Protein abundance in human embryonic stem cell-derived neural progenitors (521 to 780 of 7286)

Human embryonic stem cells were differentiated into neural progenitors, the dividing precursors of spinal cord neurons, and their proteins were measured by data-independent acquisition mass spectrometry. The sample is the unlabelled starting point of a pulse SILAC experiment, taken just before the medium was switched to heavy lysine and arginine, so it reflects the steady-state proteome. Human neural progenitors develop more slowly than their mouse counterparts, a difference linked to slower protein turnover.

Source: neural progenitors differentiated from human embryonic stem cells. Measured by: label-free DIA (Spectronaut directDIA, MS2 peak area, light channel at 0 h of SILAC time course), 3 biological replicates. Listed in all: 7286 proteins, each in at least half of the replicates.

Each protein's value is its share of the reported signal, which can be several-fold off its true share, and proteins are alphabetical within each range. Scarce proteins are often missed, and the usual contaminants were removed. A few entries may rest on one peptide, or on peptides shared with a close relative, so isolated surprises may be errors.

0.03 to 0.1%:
ACIN1 Apoptotic chromatin condensation inducer in the nucleus
AHNAK Neuroblast differentiation-associated protein AHNAK
AHSA1 Activator of 90 kDa heat shock protein ATPase homolog 1
ALDH2 Aldehyde dehydrogenase, mitochondrial
AP2M1 AP-2 complex subunit mu
API5 Apoptosis inhibitor 5
ATP5F1C ATP synthase F(1) complex subunit gamma, mitochondrial
ATP5MG ATP synthase F(0) complex subunit g, mitochondrial
ATP5PD ATP synthase peripheral stalk subunit d, mitochondrial
C1QBP Complement component 1 Q subcomponent-binding protein, mitochondrial
CDC37 Hsp90 co-chaperone Cdc37
CENPV Centromere protein V
CKAP4 Cytoskeleton-associated protein 4
CNN2 Calponin-2
DCTPP1 dCTP pyrophosphatase 1
DDAH2 Putative hydrolase DDAH2
DDX21 Nucleolar RNA helicase 2
DPYSL4 Dihydropyrimidinase-related protein 4
EIF2S2 Eukaryotic translation initiation factor 2 subunit 2
EIF3C Eukaryotic translation initiation factor 3 subunit C
EIF3F Eukaryotic translation initiation factor 3 subunit F
FBL rRNA 2'-O-methyltransferase fibrillarin
G3BP1 Ras GTPase-activating protein-binding protein 1
GLUD1 Glutamate dehydrogenase 1, mitochondrial
H1-3 Histone H1.3
H2AC4/H2AC25 Histone H2A type 1-B/E
HSD17B4 Peroxisomal multifunctional enzyme type 2
IPO5 Importin-5
JPT1 Jupiter microtubule associated homolog 1
KIF5B Kinesin-1 heavy chain
KRT18 Keratin, type I cytoskeletal 18
KRT8 Keratin, type II cytoskeletal 8
LBR Delta(14)-sterol reductase LBR
LSM4 U6 snRNA-associated Sm-like protein LSm4
LSM6 U6 snRNA-associated Sm-like protein LSm6
MACROH2A2 Core histone macro-H2A.2
NAMPT Nicotinamide phosphoribosyltransferase
PFDN2 Prefoldin subunit 2
PGLS 6-phosphogluconolactonase
PLD3 5'-3' exonuclease PLD3
PLP1 Myelin proteolipid protein
PPP2CA Serine/threonine-protein phosphatase 2A catalytic subunit alpha isoform
PREP Prolyl endopeptidase
PRRC2C Protein PRRC2C
PSMA5 Proteasome subunit alpha type-5
PSMC2 26S proteasome regulatory subunit 7
PSMC4 26S proteasome regulatory subunit 6B
PSMC5 26S proteasome regulatory subunit 8
PSMD11 26S proteasome non-ATPase regulatory subunit 11
PSMD8 26S proteasome non-ATPase regulatory subunit 8
PTBP3 Polypyrimidine tract-binding protein 3
RAB1B Ras-related protein Rab-1B
RAB5B Ras-related protein Rab-5B
RANGAP1 Ran GTPase-activating protein 1
RCC2 Protein RCC2
RPL21 Large ribosomal subunit protein eL21
RPN2 Dolichyl-diphosphooligosaccharide--protein glycosyltransferase subunit 2
RRAS2 Ras-related protein R-Ras2
SAFB2 Scaffold attachment factor B2
SAR1B Small COPII coat GTPase SAR1B
SF3A3 Splicing factor 3A subunit 3
SKP1 S-phase kinase-associated protein 1
SMARCC1 SWI/SNF complex subunit SMARCC1
SNRPC U1 small nuclear ribonucleoprotein C
SPTBN1 Spectrin beta chain, non-erythrocytic 1
SRI Sorcin
SRM Spermidine synthase
SRP14 Signal recognition particle 14 kDa protein
STRAP Serine-threonine kinase receptor-associated protein
TBCA Tubulin-specific chaperone A
TBCB Tubulin-folding cofactor B
TIA1 Cytotoxic granule associated RNA binding protein TIA1
TMEM97 Sigma intracellular receptor 2
TXN Thioredoxin
TXNDC5 Thioredoxin domain-containing protein 5
VDAC3 Non-selective voltage-gated ion channel VDAC3
WDR1 WD repeat-containing protein 1
YARS1 Tyrosine--tRNA ligase, cytoplasmic

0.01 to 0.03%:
AARS1 Alanine--tRNA ligase, cytoplasmic
ACO1 Cytoplasmic aconitate hydratase
ACOT7 Cytosolic acyl coenzyme A thioester hydrolase
ACTR1A Alpha-centractin
ACTR2 Actin-related protein 2
ACTR3 Actin-related protein 3
ADSS2 Adenylosuccinate synthetase isozyme 2
AKAP12 A-kinase anchor protein 12
AKR1A1 Aldo-keto reductase family 1 member A1
ALPL Alkaline phosphatase, tissue-nonspecific isozyme
ALYREF THO complex subunit 4
AP2B1 AP-2 complex subunit beta
APRT Adenine phosphoribosyltransferase
ARGLU1 Arginine and glutamate-rich protein 1
ATP1A1 Sodium/potassium-transporting ATPase subunit alpha-1
ATP2A2 Sarcoplasmic/endoplasmic reticulum calcium ATPase 2
ATP5PB ATP synthase peripheral stalk subunit b, mitochondrial
BLMH Bleomycin hydrolase
CAD Multifunctional protein CAD
CBS Cystathionine beta-synthase
CCAR2 Cell cycle and apoptosis regulator protein 2
CDC5L Cell division cycle 5-like protein
CDK1 Cyclin-dependent kinase 1
CDV3 Protein CDV3 homolog
CHD4 Chromodomain-helicase-DNA-binding protein 4
CNBP CCHC-type zinc finger nucleic acid binding protein
COPA Coatomer subunit alpha
COPB2 Coatomer subunit beta'
COPG2 Coatomer subunit gamma-2
COX7A2 Cytochrome c oxidase subunit 7A2, mitochondrial
CPNE5 Copine-5
CPSF6 Cleavage and polyadenylation specificity factor subunit 6
CPSF7 Cleavage and polyadenylation specificity factor subunit 7
CSDE1 Cold shock domain-containing protein E1
CTNNA1 Catenin alpha-1
CTNNB1 Catenin beta-1
CTPS1 CTP synthase 1
CYB5R3 NADH-cytochrome b5 reductase 3
DDX19A ATP-dependent RNA helicase DDX19A
DHCR24 Delta(24)-sterol reductase
DHCR7 7-dehydrocholesterol reductase
DLST Dihydrolipoyllysine-residue succinyltransferase component of 2-oxoglutarate dehydrogenase complex, mitochondrial
DNAJA1 DnaJ homolog subfamily A member 1
DNAJC8 DnaJ homolog subfamily C member 8
DTYMK Thymidylate kinase
DYNC1I2 Cytoplasmic dynein 1 intermediate chain 2
ECHS1 Enoyl-CoA hydratase, mitochondrial
EIF2S3 Eukaryotic translation initiation factor 2 subunit 3
EIF3A Eukaryotic translation initiation factor 3 subunit A
EIF3B Eukaryotic translation initiation factor 3 subunit B
EIF3H Eukaryotic translation initiation factor 3 subunit H
EIF3J Eukaryotic translation initiation factor 3 subunit J
EIF3L Eukaryotic translation initiation factor 3 subunit L
EIF4G2 Eukaryotic translation initiation factor 4 gamma 2
EIF4H Eukaryotic translation initiation factor 4H
EIF5 Eukaryotic translation initiation factor 5
ELOB Elongin-B
ENSA Alpha-endosulfine
ETF1 Eukaryotic peptide chain release factor subunit 1
EZR Ezrin
FARSB Phenylalanine--tRNA ligase beta subunit
FHL1 Four and a half LIM domains protein 1
FXR1 RNA-binding protein FXR1
GARS1 Glycine--tRNA ligase
GNAI2 Guanine nucleotide-binding protein G(i) subunit alpha-2
GNPDA1 Glucosamine-6-phosphate deaminase 1
GSN Gelsolin
GSTO1 Glutathione S-transferase omega-1
GTF3C1 General transcription factor 3C polypeptide 1
H1-0 Histone H1.0
H1-10 Histone H1.10
H2AX Histone H2AX
HCFC1 Host cell factor 1
HDAC1 Histone deacetylase 1
HNRNPUL2 Heterogeneous nuclear ribonucleoprotein U-like protein 2
HSD17B10 3-hydroxyacyl-CoA dehydrogenase type-2
HTATSF1 17S U2 SnRNP complex component HTATSF1
HYOU1 Hypoxia up-regulated protein 1
LAMP1 Lysosome-associated membrane glycoprotein 1
LASP1 LIM and SH3 domain protein 1
LMAN2 Vesicular integral-membrane protein VIP36
LSM3 U6 snRNA-associated Sm-like protein LSm3
LSM5 U6 snRNA-associated Sm-like protein LSm5
LSM8 U6 snRNA-associated Sm-like protein LSm8
MAP4 Microtubule-associated protein 4
MAT2B Methionine adenosyltransferase 2 subunit beta
MRTO4 mRNA turnover protein 4 homolog
MSH2 DNA mismatch repair protein Msh2
MSH6 DNA mismatch repair protein Msh6
MT2A Metallothionein-2
NDUFA4 Cytochrome c oxidase subunit NDUFA4
NIPSNAP1 Protein NipSnap homolog 1
NOP56 Nucleolar protein 56
NPEPPS Puromycin-sensitive aminopeptidase
NUDT21 Cleavage and polyadenylation specificity factor subunit 5
NUP93 Nuclear pore complex protein Nup93
NUTF2 Nuclear transport factor 2
OTUB1 Ubiquitin thioesterase OTUB1
OXSR1 Serine/threonine-protein kinase OSR1
PABPC4 Polyadenylate-binding protein 4
PABPN1 Polyadenylate-binding protein 2
PAK2 Serine/threonine-protein kinase PAK 2
PDHA1 Pyruvate dehydrogenase E1 component subunit alpha, somatic form, mitochondrial
PFAS Phosphoribosylformylglycinamidine synthase
PFKM ATP-dependent 6-phosphofructokinase, muscle type
PGRMC2 Membrane-associated progesterone receptor component 2
PHF5A PHD finger-like domain-containing protein 5A
PNN Pinin
PPP1CA Serine/threonine-protein phosphatase PP1-alpha catalytic subunit
PPP1CC Serine/threonine-protein phosphatase PP1-gamma catalytic subunit
PRDX4 Peroxiredoxin-4
PRDX5 Peroxiredoxin-5, mitochondrial
PSAP Prosaposin
PSMB3 Proteasome subunit beta type-3
PSMC1 26S proteasome regulatory subunit 4
PSMC6 26S proteasome regulatory subunit 10B
PSMD1 26S proteasome non-ATPase regulatory subunit 1
PSMD14 26S proteasome non-ATPase regulatory subunit 14
PSMD2 26S proteasome non-ATPase regulatory subunit 2
PSMD3 26S proteasome non-ATPase regulatory subunit 3
PSME1 Proteasome activator complex subunit 1
PUF60 Poly(U)-binding-splicing factor PUF60
QKI KH domain-containing RNA-binding protein QKI
RAB1A Ras-related protein Rab-1A
RBM12 RNA-binding protein 12
RBM14 RNA-binding protein 14
RBM25 RNA-binding protein 25
RBM3 RNA-binding protein 3
RBM39 RNA-binding protein 39
RBX1 E3 ubiquitin-protein ligase RBX1
RPL32 Large ribosomal subunit protein eL32
RPL38 Large ribosomal subunit protein eL38
RPL39/RPL39P5 Large ribosomal subunit protein eL39
RTCB RNA-splicing ligase RtcB homolog
SDHB Succinate dehydrogenase [ubiquinone] iron-sulfur subunit, mitochondrial
SEPTIN11 Septin-11
SEPTIN7 Septin-7
SF1 Splicing factor 1
SF3A1 Splicing factor 3A subunit 1
SH3BGRL Adapter SH3BGRL
SH3GL2 Endophilin-A1
SLC25A13 Electrogenic aspartate/glutamate antiporter SLC25A13, mitochondrial
SLC25A6 ADP/ATP translocase 3
SMARCA5 SWI/SNF-related matrix-associated actin-dependent regulator of chromatin subfamily A member 5
SMC1A Structural maintenance of chromosomes protein 1A
SNRPB2 U2 small nuclear ribonucleoprotein B''
SNRPE Small nuclear ribonucleoprotein E
SNRPF Small nuclear ribonucleoprotein F
SPTAN1 Spectrin alpha chain, non-erythrocytic 1
SRSF9 Serine/arginine-rich splicing factor 9
STK26 Serine/threonine-protein kinase 26
STRBP Spermatid perinuclear RNA-binding protein
STT3A Dolichyl-diphosphooligosaccharide--protein glycosyltransferase subunit STT3A
STT3B Dolichyl-diphosphooligosaccharide--protein glycosyltransferase subunit STT3B
SUMO1 Small ubiquitin-related modifier 1
TAGLN2 Transgelin-2
TARDBP TAR DNA-binding protein 43
TARS1 Threonine--tRNA ligase 1, cytoplasmic
TCEA1 Transcription elongation factor A protein 1
TCERG1 Transcription elongation regulator 1
TCOF1 Treacle protein
TLE4 Transducin-like enhancer protein 4
TMX1 Thioredoxin-related transmembrane protein 1
TNPO1 Transportin-1
TOP2B DNA topoisomerase 2-beta
TPM2 Tropomyosin beta chain
TUBB2A Tubulin beta-2A chain
TUBB3 Tubulin beta-3 chain
TXNL1 Thioredoxin-like protein 1
TYMS Thymidylate synthase
UBE2K Ubiquitin-conjugating enzyme E2 K
UBE2L3 Ubiquitin-conjugating enzyme E2 L3
UQCRC1 Cytochrome b-c1 complex subunit 1, mitochondrial
USP11 Ubiquitin carboxyl-terminal hydrolase 11
USP14 Ubiquitin carboxyl-terminal hydrolase 14
USP5 Ubiquitin carboxyl-terminal hydrolase 5
VPS35 Vacuolar protein sorting-associated protein 35
WARS1 Tryptophan--tRNA ligase, cytoplasmic
WDR17 WD repeat-containing protein 17
XPO1 Exportin-1
ZNF207 BUB3-interacting and GLEBS motif-containing protein ZNF207
ZYX Zyxin